**Cricetulus griseus Cct3 – T-complex protein 1 subunit gamma [G3HG83]**

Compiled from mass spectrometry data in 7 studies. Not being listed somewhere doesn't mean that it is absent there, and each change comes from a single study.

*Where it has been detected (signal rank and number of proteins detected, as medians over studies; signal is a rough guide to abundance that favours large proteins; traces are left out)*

- CHO-K1GS cells: rank 75 of 4700 (1 study)
- CHO-K1 cells: rank 63 of 3000 (5 studies, 16 to 92)
- CHO cells: rank 46 of 1100 (1 study)

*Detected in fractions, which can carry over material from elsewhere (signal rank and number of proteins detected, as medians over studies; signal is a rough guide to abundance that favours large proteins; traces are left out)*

- CHO-K1 cells, extracellular vesicles: rank 35 of 280 (1 study)
- CHO-K1 cells, microvesicles: rank 67 of 300 (1 study)
- CHO cells, culture medium: rank 160 of 1400 (1 study)

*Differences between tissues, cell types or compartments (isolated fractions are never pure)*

- small extracellular vesicles vs microvesicles, logarithmic phase [Cricetulus griseus CHO-K1 cells]: 2.1-fold higher (n=2)
- small extracellular vesicles vs microvesicles, late death phase [Cricetulus griseus CHO-K1 cells]: 3.5-fold higher (n=2)
- small extracellular vesicles vs soluble host cell protein, late death phase [Cricetulus griseus CHO-K1 cells]: 11-fold higher (n=2)